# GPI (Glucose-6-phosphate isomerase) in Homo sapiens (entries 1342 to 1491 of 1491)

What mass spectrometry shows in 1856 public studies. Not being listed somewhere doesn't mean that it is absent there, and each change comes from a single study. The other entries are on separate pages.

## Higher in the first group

  day 59 duct-like organoids vs day 13 pancreatic progenitors — pancreatic cells differentiated in vitro from human embryonic stem cell line HUES8 — 1.4x (n=3)
  prostate cancer (all five grades pooled) vs benign prostatic hyperplasia — prostate tissue from men after radical prostatectomy — 1.6x (n=5)
  palbociclib alone (enlarged) vs palbociclib plus Torin1 for 6 days — human RPE1 cells arrested in G1 with palbociclib — 1.6x (n=3)
  pasteurization (65 C, 30 min) vs non-processed — stimulated whole saliva pooled from healthy adult volunteers — 4.5x (n=3)
  3D culture vs 2D culture — human SK-HEP-1 hepatocellular carcinoma cells — 1.6x (n=4)
  postoperative leakage vs no leakage, day 3 after surgery — postoperative abdominal drain fluid from patients after pancreatic surgery — 1.7x (n=14)
  hypoxia vs normoxia, both at pH 7.4 — human SW1222 colorectal cancer cells — 1.6x (n=3)
  hypoxia vs normoxia, both at pH 6.4 — human SW1222 colorectal cancer cells — 1.8x (n=3)
  Sjögren's syndrome dry eye vs healthy subjects — tear fluid collected on Schirmer strips from human adults — 1.9x (n=6)
  hTERT and SV40 T antigen immortalization vs parental cells — human TIG-3 diploid fibroblasts — 1.6x (n=4)
  reconditioning with whole blood vs decellularized — tissue-engineered human veins — 2.7x (n=15)
  osteoblastic vs osteolytic prostate cancer bone metastasis — decalcified lumbar vertebral cancellous bone from human cadavers — 1.3x (n=14)

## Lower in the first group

  dBET6-resistant vs parental — human A1847 ovarian cancer cells — 2.2x (n=4)
  Alzheimer's disease vs age-matched controls — angular gyrus of human brain, sarkosyl-insoluble fraction — 1.5x (n=44)
  osteogenic induction for 14 days vs growth medium (day 0), mock control cells — human ASC/TERT1 adipose-derived mesenchymal stem cells carrying an empty vector — 1.6x (n=3)
  osteogenic induction for 14 days vs growth medium (day 0), control shRNA cells — human ASC/TERT1 adipose-derived mesenchymal stem cells carrying a control shRNA vector — 1.9x (n=3)
  HIV-1 and SARS-CoV-2 co-infection vs mock — primary human brain astrocytes cultured from healthy cortical tissue — 1.4x (n=3)
  4 months after COVID-19 vs acute phase — serum from human adults depleted of abundant proteins — 3.1x (n=16)
  adipogenic differentiation (14 days) vs undifferentiated — human bone marrow-derived mesenchymal stromal cells expanded in culture — 2.1x (n=5)
  paraquat (100 µM, 24 h) vs untreated — primary human brain microvascular endothelial cells — 1.8x (n=3)
  leader vs follower subpopulation — conditioned medium of human H1299 leader subpopulation cells vs conditioned medium of human H1299 follower subpopulation cells — 2.7x (n=4)
  cerebral amyloid angiopathy vs non-demented controls (Braak 0-3) — frontal cortex tissue homogenates from human donors — 1.5x (n=5)
  cPDS vs untreated — human HEK293T cells — 1.5x (n=5)
  day 12 of hepatogenic differentiation vs day 0 undifferentiated — human induced pluripotent stem cells undergoing hepatogenic differentiation — 2.1x (n=4)
  MG132 (from 2 h after infection) vs no MG132, in vaccinia virus infection at 12 h — human HFFF-TERT fibroblasts — 1.4x (n=3)
  narciclasine (24 h) vs DMSO — human HMC3 microglial cells — 1.5x (n=3)
  Torin2 (24 h) vs DMSO — human HMC3 microglial cells — 1.7x (n=3)
  25 µM mitragynine (24 h) vs DMSO vehicle — human HT-29 colorectal adenocarcinoma cells — 1.7x (n=5)
  50 µM mitragynine (24 h) vs DMSO vehicle — human HT-29 colorectal adenocarcinoma cells — 3x (n=5)
  MERS-CoV infection (24 h) vs mock — human Huh7 hepatoma cells — 1.3x (n=3)
  induced hepatocytes vs iPSCs, both control — induced hepatocytes differentiated from human iPSCs in culture vs human induced pluripotent stem cells — 2x (n=5)
  day 2 vs day 0 of neuronal differentiation — H9 human embryonic stem cells differentiating into induced neurons by NGN2 induction — 1.6x (n=2)
  day 4 vs day 0 of neuronal differentiation — H9 human embryonic stem cells differentiating into induced neurons by NGN2 induction — 2.1x (n=2)
  day 6 vs day 0 of neuronal differentiation — H9 human embryonic stem cells differentiating into induced neurons by NGN2 induction — 2.3x (n=2)
  day 8 vs day 0 of neuronal differentiation — H9 human embryonic stem cells differentiating into induced neurons by NGN2 induction — 1.9x (n=2); this study has 2 more such comparisons
  iPSC 201B7 vs parental dermal fibroblasts — human induced pluripotent stem cells 201B7 vs human dermal fibroblasts HDF1388 in culture — 1.9x (n=3)
  day 3 of neuronal differentiation vs undifferentiated iPSCs — human KOLF2.1J iPSCs differentiated into neurons in culture — 1.9x (n=5)
  day 7 of neuronal differentiation vs undifferentiated iPSCs — human KOLF2.1J iPSCs differentiated into neurons in culture — 2.3x (n=5)
  day 5 vs day 0 of doxycycline-induced NGN3 differentiation — human NGN3-inducible iPSC-derived neurons (NGN3m line) differentiated in culture — 2.2x (n=3)
  day 5 vs day 3 of doxycycline-induced NGN3 differentiation — human NGN3-inducible iPSC-derived neurons (NGN3m line) differentiated in culture — 1.8x (n=3)
  day 7 of differentiation vs day 0 iPSCs — human Ff-I01 iPSCs differentiated into hepatocyte-like cells in 2D culture — 5.3x (n=3)
  day 9 of differentiation vs day 0 iPSCs — human Ff-I01 iPSCs differentiated into hepatocyte-like cells in 2D culture — 5.6x (n=3)
  day 11 of differentiation vs day 0 iPSCs — human Ff-I01 iPSCs differentiated into hepatocyte-like cells in 2D culture — 7.1x (n=3)
  day 13 of differentiation vs day 0 iPSCs — human Ff-I01 iPSCs differentiated into hepatocyte-like cells in 2D culture — 7.3x (n=3); this study has 2 more such comparisons
  hepatocellular carcinoma tumor vs adjacent non-tumorous liver — immune cell-depleted cell pellets (tumor, hepatocyte and stromal cells) from liver tissue of patients with hepatocellular carcinoma — 1.5x (n=29)
  M1 macrophages vs monocytes — monocyte-derived myeloid cells from healthy human blood donors vs monocytes from healthy human blood donors — 1.5x (n=3)
  PLXNB2 siRNA knockdown vs control siRNA, both as clusters — human MDA-MB-231 breast cancer cells — 1.5x (n=3)
  doxycycline-induced EWSR1-FLI1 knockdown vs untreated — human MHH-ES-1 Ewing sarcoma cells with doxycycline-inducible EWSR1-FLI1 shRNA — 1.5x (n=3)
  neural progenitor cells vs pluripotent stem cells — neural progenitor cells differentiated from human induced pluripotent stem cells vs human induced pluripotent stem cells — 2x (n=6)
  doxycycline-induced CDS2 knockout vs DMSO vehicle — human OMM2.5 uveal melanoma cells expressing Cas9 with a doxycycline-inducible CDS2 sgRNA — 1.5x (n=3)
  late-stage vs early-stage model — bioprinted 3D vascularized placenta barrier tissue models made from primary human trophoblasts and stroma cells — 1.5x (n=3)
  day 8 vs day 0 of neuronal induction, 3D culture — human ReNcell neural stem cells differentiated into neurons — 1.4x (n=2)
  day 18 vs day 0 of neuronal induction, 3D culture — human ReNcell neural stem cells differentiated into neurons — 1.9x (n=2)
  48 h after enzymatic dissociation vs undissociated monolayer — human induced pluripotent stem cell-derived retinal pigment epithelium monolayers — 1.3x (n=3)
  TBC1D20 knockout vs wild type — human RPE1 cells — 1.6x (n=3)
  differentiated vs undifferentiated, wild type — human SH-SY5Y neuroblastoma cells — 1.7x (n=3)
  abrocitinib 4 weeks vs before treatment, lesional skin — skin tape strips from adults with moderate-to-severe atopic dermatitis, abrocitinib arm — 2.2x (n=11)
  500 nM decitabine vs untreated — human SKOV3-IP1 ovarian cancer cells — 1.7x (n=3)
  oxaliplatin vs untreated, both with scramble siRNA — human SW620 colorectal cancer cells — 2.3x (n=3)
  oxaliplatin vs untreated, both with OGT knockdown — human SW620 colorectal cancer cells — 1.7x (n=3)
  SW620 vs SW480 cells — human SW620 colorectal adenocarcinoma cells vs human SW480 colorectal adenocarcinoma cells — 2.3x (n=3)
  Sertoli cell only syndrome vs obstructive azoospermia with normal spermatogenesis — formalin-fixed paraffin-embedded testis biopsies from men with azoospermia — 1.6x (n=9)
  U266 EVs vs MM.1s EVs — extracellular vesicles from human U266 multiple myeloma cells vs extracellular vesicles from human MM.1s multiple myeloma cells — 2.1x (n=3)
  GRASP55 knockout vs wild type — secreted proteins in culture medium of human WI-26 fibroblasts — 1.8x (n=4)

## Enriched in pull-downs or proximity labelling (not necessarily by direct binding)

  FLAG-AK2 pull-down vs empty vector pull-down, both SDA crosslinked in cells — anti-FLAG pull-downs from human 293 cells transfected with FLAG-AK2 vs anti-FLAG pull-downs from human 293 cells transfected with empty vector — 3.1x (n=3)
  HA-SARS-CoV-2 ORF3 pull-down vs control pull-down — anti-HA pull-downs from human A549 cells expressing HA-tagged viral proteins — 11x (n=4)
  NCAP-GFP-His pull-down vs GFP-His alone, both untreated — anti-His pull-downs from human A549 lung carcinoma cells transfected with GFP-His-tagged constructs — 8.8x (n=3)
  PP1alpha pull-down vs GFP alone — Strep-Tactin pull-downs from human HEK293 Flp-In T-REx cells stably expressing Strep-HA tagged bait proteins — 5.5x (n=3)
  alkyne probe ABP816 pull-down vs DMSO — streptavidin pull-downs of probe-labelled HEK293 cell lysate — 3.8x (n=3)
  TMEM192-3xHA vs TMEM192-2xFLAG IP, in parental cells — lysosome immunoprecipitations from human 293T cells expressing tagged TMEM192 — 5.6x (n=4)
  TMEM192-3xHA vs TMEM192-2xFLAG IP, in TECPR2 mutant cells — lysosome immunoprecipitations from human 293T cells expressing tagged TMEM192 — 3.8x (n=4)
  probe OXS008450 (5 uM) pull-down vs DMSO vehicle — photo-affinity probe pull-downs from human HL-60 cells — quantified only in Probe (n=3)
  Kv1.3-TurboID fusion pull-down vs non-TurboID control pull-down — streptavidin pull-downs of biotinylated proteins from human Jurkat T cells — 7.9x (n=3)
  3D spheroids (tumor-initiating cell enriched) vs 2D culture — human L3.6sl pancreatic cancer cells — 1.3x (n=2)
  probe-labelled vs no-probe control, in tumor tissue — lung tumor tissue of non-small cell lung cancer patients — 2.1x (n=10)
  ISG15 pull-down in wild-type vs ISG15 knockout cells — anti-ISG15 immunoprecipitates from human MDA-MB-231 breast cancer cells — quantified only in wild type (n=2)
  ISG15 pull-down in wild-type vs UBE2L6 (UBC8) knockout cells — anti-ISG15 immunoprecipitates from human MDA-MB-231 breast cancer cells — quantified only in wild type (n=2)
  TLR7 probe vs IgG control — streptavidin pull-downs of cell-surface proximity-labelled human MEL562 melanoma cells — 7.3x (n=3)
  endocytosed biotinylated capture vs control capture, hypoxia — streptavidin pull-downs from patient-derived glioblastoma culture U3017MG — 4.4x (n=3)
  basolateral biotinylated pull-down vs non-biotinylated background — NeutrAvidin pull-downs from polarized human T84 cell monolayers on transwell inserts — 5.5x (n=4)
  NS2A BioID vs negative control — BioID proximity-labelled proteins from human T-REx HEK293 cells — quantified only in NS2A (n=3)

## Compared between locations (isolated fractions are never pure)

  late vs early endosomes, infected without amphotericin B — Homo sapiens A549 cells — 1.6x higher (n=3)
  adipocyte-fraction EVs vs stromal vascular fraction EVs — Homo sapiens extracellular vesicles — 2.4x lower (n=11)
  primary adipocytes vs stromal vascular fraction — Homo sapiens — 2.3x higher (n=7)
  anion exchange late peak vs early peak — guanidine-HCl extracts of thoracic aortic aneurysm tissue from patients — 2.2x higher (n=3)
  EV-rich SEC fraction vs bulk protein SEC fraction — Homo sapiens ascites — 5.4x higher (n=12)
  immune-enriched vs tumor-enriched cellular neighborhood — archival FFPE triple-negative breast cancer tissue, laser-microdissected cellular neighborhoods — 1.9x lower (n=4)
  P1 subpopulation vs unfractionated bulk sEVs — Homo sapiens cardiac progenitor cells extracellular vesicles — 2.1x higher (n=4)
  P2 subpopulation vs unfractionated bulk sEVs — Homo sapiens cardiac progenitor cells extracellular vesicles — 2.2x lower (n=4)
  P3 subpopulation vs unfractionated bulk sEVs — Homo sapiens cardiac progenitor cells extracellular vesicles — 2.4x higher (n=4)
  P1 vs P2 subpopulation — small extracellular vesicles from human cardiac progenitor cell cultures, SEC-separated — 5.1x higher (n=4)
  P3 vs P2 subpopulation — small extracellular vesicles from human cardiac progenitor cell cultures, SEC-separated — 5.2x higher (n=4)
  nucleus vs cytosol, resting cells — Homo sapiens CD4+ T cells — 4.9x lower (n=3)
  membrane/organelle fraction vs cytosol, resting cells — Homo sapiens CD4+ T cells — 3.7x lower (n=3)
  CD8+ T cells vs B cells — Homo sapiens — 1.6x higher (n=4)
  artery vs adjacent parenchyma, non-demented control — Homo sapiens — 1.7x lower (n=4)
  isolated cerebral vessels vs bulk cortical tissue — cortical brain tissue of healthy adult humans — 14x lower (n=4)
  nucleus vs cytoplasm in mock-infected cells — Homo sapiens cultured cells — 7.5x lower (n=4)
  exomeres vs extracellular vesicle pellet, 2D culture — conditioned medium of human DiFi colorectal cancer cells — 7.5x higher (n=3)
  supermeres vs extracellular vesicle pellet, 2D culture — conditioned medium of human DiFi colorectal cancer cells — 8.3x higher (n=3)
  exomeres vs extracellular vesicle pellet, 3D culture — conditioned medium of human DiFi colorectal cancer cells — 5x higher (n=3)
  supermeres vs extracellular vesicle pellet, 3D culture — conditioned medium of human DiFi colorectal cancer cells — 4.5x higher (n=3)
  embryonic stem cells vs foreskin fibroblasts — Homo sapiens — 1.8x higher (n=3)
  FOXJ1-positive vs FOXJ1-negative epithelium — laser-microdissected epithelial cells from human fallopian tube lesions and high-grade serous carcinoma — 1.8x lower (n=25)
  fibroblasts vs embryonic stem cells — Homo sapiens — 1.6x lower (n=3)
  fibroblastic foci vs IPF alveoli — laser-capture microdissected formalin-fixed lung tissue from humans — 1.9x higher (n=12)
  nuclear vs cytoplasmic fraction, mock-infected — Homo sapiens foreskin fibroblasts — 13x lower (n=3)
  tumor cell regions vs cancer-associated fibroblast regions — Homo sapiens — 1.8x lower (n=3)
  HBMEC/ciB vs hCMEC/D3 plasma membrane — Homo sapiens plasma membrane — 3.1x higher (n=3)
  nuclear fraction vs cytoplasmic fraction — Homo sapiens HEK293F cells — 12x lower (n=4)
  hepatic stellate cells vs hepatocytes — Homo sapiens — 2.3x lower (n=3)
  HT-29 cells vs iPSCs — Homo sapiens — 2x higher (n=3)
  neurites vs somata, wild-type ZNF804A — Homo sapiens iPSC-derived cortical neurons — 2.3x higher (n=5)
  liver sinusoidal endothelial cells vs hepatocytes — Homo sapiens — 1.7x lower (n=3)
  MoVes vs small EVs — extracellular vesicles from human MDA-MB-231 breast cancer cells — 3x higher (n=3)
  monocytes vs CD8+ T cells — Homo sapiens — 2.3x higher (n=4)
  extracellular vesicle fraction vs soluble factor fraction — serum-free conditioned medium of human MRC5 lung fibroblasts — 9.2x lower (n=5)
  nucleus vs whole cell input — human neural stem cells — 4.8x lower (n=4)
  nucleus vs cytosol — human neural stem cells — 5.7x lower (n=4)
  ductal organoids vs exocrine tissue — Homo sapiens — 3.6x higher (n=2)
  large EVs vs small EVs, both from non-demented controls — Homo sapiens prefrontal cortex — 7.6x higher (n=3, technical repeats)
  RKO cells vs iPSCs — Homo sapiens — 1.7x higher (n=3)
  type II vs type I fibers, before training — Homo sapiens skeletal muscle — 1.7x higher (n=12)
  fast-twitch vs slow-twitch fibers, before training — Homo sapiens skeletal muscle fibers — 1.7x higher (n=5)
  skull vs pelvis — Homo sapiens — 2x lower (n=15)
  skull vs vertebra — Homo sapiens — 1.7x lower (n=15)
  small extracellular vesicles vs cell lysate — human SW480 colorectal cancer cells — 1.7x higher (n=3)
  large extracellular vesicles vs cell lysate — human SW480 colorectal cancer cells — 2.3x higher (n=3)
  synovial fluid vs blood plasma — Homo sapiens — 4.4x lower (n=9)
  extruded nanovesicles vs whole cell lysate — Homo sapiens trophectoderm stem cells — 19x lower (n=5)
  type 2 vs type 1 fibres, before training — Homo sapiens — 1.5x higher (n=4)
  U-937 cells vs Jurkat cells — Homo sapiens — 2.1x higher (n=3, technical repeats)
  whole adipose tissue vs stromal vascular fraction — Homo sapiens — 2.1x higher (n=7)

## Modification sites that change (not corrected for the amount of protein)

  K12 acetylation (P06744): HDAC3 knockout with catalytically inactive HDAC3 vs wild type — human HAP1 cells — 1.4x lower (n=3)
  K12 ubiquitylation (GlyGly on lysine) (P06744): atrial fibrillation vs sinus rhythm — left atrial appendage tissue of patients undergoing cardiac valve surgery — 1.6x higher (n=3)
  K130 acetylation (P06744): HDAC3 knockout with catalytically inactive HDAC3 vs wild type — human HAP1 cells — 1.7x lower (n=3)
  K241 acetylation (P06744): HDAC3 knockout with catalytically inactive HDAC3 vs wild type — human HAP1 cells — 1.7x lower (n=3)
  K252 acetylation (P06744): HDAC3 knockout with catalytically inactive HDAC3 vs wild type — human HAP1 cells — 1.5x lower (n=3)
  K252 ubiquitylation (GlyGly on lysine) (P06744): atrial fibrillation vs sinus rhythm — left atrial appendage tissue of patients undergoing cardiac valve surgery — 1.6x higher (n=3)
  K362 acetylation (P06744): HDAC3 knockout with catalytically inactive HDAC3 vs wild type — human HAP1 cells — 1.7x lower (n=3)
  K366 acetylation (P06744): HDAC3 knockout with catalytically inactive HDAC3 vs wild type — human HAP1 cells — 1.7x lower (n=3)
  K550 acetylation (P06744): HDAC3 knockout with catalytically inactive HDAC3 vs wild type — human HAP1 cells — 1.5x lower (n=3)
  K73 acetylation (P06744): HDAC3 knockout with catalytically inactive HDAC3 vs wild type — human HAP1 cells — 1.3x lower (n=3)
  K73 ubiquitylation (GlyGly on lysine) (P06744): atrial fibrillation vs sinus rhythm — left atrial appendage tissue of patients undergoing cardiac valve surgery — 1.7x higher (n=3)
  K89 acetylation (P06744): HDAC3 knockout with catalytically inactive HDAC3 vs wild type — human HAP1 cells — 1.6x lower (n=3)
  S237 phosphorylation (P06744): 2 µM rosiglitazone vs solvent control — differentiated human SGBS adipocytes at day 12 — 9.3x higher (n=4)
  S237 phosphorylation (P06744): differentiated adipocytes (solvent) vs preadipocytes — differentiated human SGBS adipocytes at day 12 vs human SGBS preadipocytes — quantified only in solvent (n=4)
  T109 phosphorylation (P06744): DYRK1B-SFB overexpression (doxycycline, 36 h) vs DYRK1B control line — human RPE1 epithelial cells — 3.1x higher (n=2)
  T109 phosphorylation (P06744): 2 µM rosiglitazone vs solvent control — differentiated human SGBS adipocytes at day 12 — 6.5x higher (n=4)
  T109 phosphorylation (P06744): differentiated adipocytes (solvent) vs preadipocytes — differentiated human SGBS adipocytes at day 12 vs human SGBS preadipocytes — 3.9x lower (n=4)